**Mus musculus Plekhg1 (Pleckstrin homology domain containing, family G (with RhoGef domain) member 1) [A0A5F8MPP0]**

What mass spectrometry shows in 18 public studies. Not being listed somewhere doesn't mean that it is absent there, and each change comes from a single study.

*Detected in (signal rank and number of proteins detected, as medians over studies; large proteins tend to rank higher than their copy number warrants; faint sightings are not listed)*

* kidney glomerulus: rank 1400 of 8800 (1 study)
* glomeruli: rank 1500 of 9700 (1 study)
* thalamus: rank 1500 of 8800 (1 study)
* liver endothelial cells: rank 1300 of 4100 (1 study)
* podocytes: rank 1300 of 3500 (1 study)
* glomerulus: rank 2200 of 7400 (2 studies, 1400 to 3000)
* liver sinusoidal endothelial cells: rank 2400 of 6500 (1 study)
* striatum: rank 2600 of 7200 (2 studies, 1600 to 3600)
* full-grown oocytes: rank 2100 of 4200 (1 study)
* mini-oocytes: rank 3400 of 6000 (1 study)
* bEnd.3 cells: rank 3400 of 5600 (1 study)
* brain: rank 4600 of 8400 (2 studies, 4200 to 5000)
* somites: rank 4500 of 7800 (1 study)
* posterior presomitic mesoderm: rank 5000 of 7800 (1 study)
* anterior presomitic mesoderm: rank 5000 of 7800 (1 study)
* kidney: rank 6000 of 11000 (1 study)
* liver: rank 6100 of 11000 (1 study)

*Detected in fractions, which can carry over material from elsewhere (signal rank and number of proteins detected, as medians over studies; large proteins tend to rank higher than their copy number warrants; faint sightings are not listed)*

* lung, nuclear extract: rank 1300 of 7400 (1 study)
* striatum, synaptosomes: rank 1400 of 7800 (1 study)

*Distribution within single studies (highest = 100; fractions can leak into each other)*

* podocytes 100, mesangial cells 28, glomerular endothelial cells 16

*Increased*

* LPS (100 ng/ml, 24 h) vs untrained, in macrophages differentiated in culture from mouse Hoxb8 progenitors with M-CSF: 2.3-fold (n=4)

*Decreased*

* 4F mini-oocytes (day 21) vs in vivo fully grown oocytes, in oocyte-like cells (mini-oocytes) induced in culture from mouse embryonic stem cells vs fully grown oocytes collected from ovaries of mice: 2.4-fold (n=3)
* 8F mini-oocytes (day 21) vs in vivo fully grown oocytes, in oocyte-like cells (mini-oocytes) induced in culture from mouse embryonic stem cells vs fully grown oocytes collected from ovaries of mice: 3.4-fold (n=3)

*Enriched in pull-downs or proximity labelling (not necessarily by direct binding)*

* PSD95 intrabody-TurboID vs control TurboID, wild-type mice, 1 month, in biotinylated proteins captured from hippocampal CA1 pyramidal neurons of mice: 3.6-fold (n=4)
* PSD95 intrabody-TurboID vs control TurboID, AppNL-G-F mice, 1 month, in biotinylated proteins captured from hippocampal CA1 pyramidal neurons of mice: 2.9-fold (n=4)
* PSD95 intrabody-TurboID vs control TurboID, wild-type mice, 6 months, in biotinylated proteins captured from hippocampal CA1 pyramidal neurons of mice: 3.4-fold (n=4)
* PSD95 intrabody-TurboID vs control TurboID, AppNL-G-F mice, 6 months, in biotinylated proteins captured from hippocampal CA1 pyramidal neurons of mice: 4.4-fold (n=4); this study has 4 more such comparisons

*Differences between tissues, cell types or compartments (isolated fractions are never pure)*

* kidney vs brain, in Mus musculus: 1.6-fold lower (n=2)
* liver vs brain, in Mus musculus: 1.7-fold lower (n=2)
* lung vs liver, ZT10, in Mus musculus nuclear extract: 3.5-fold higher (n=3)
* podocytes vs endothelial cells, in Mus musculus: 6.3-fold higher (n=5)

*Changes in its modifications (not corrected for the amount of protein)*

* S164 phosphorylation (Q3V3C5): 32 °C vs 37 °C, both in 350 mOsm/l medium, in quiescent primary lung fibroblasts from mice, grown to confluence in culture: 1.5-fold higher (n=2)
* S549 phosphorylation (F6S200): 72 h of epiblast-like cell induction vs untreated, in mouse embryonic stem cells (E14TG2a) differentiated towards epiblast-like cells: quantified only in 0 min (n=4)
* S670 phosphorylation (F6S200): 6 h of epiblast-like cell induction vs untreated, in mouse embryonic stem cells (E14TG2a) differentiated towards epiblast-like cells: 4.6-fold lower (n=4)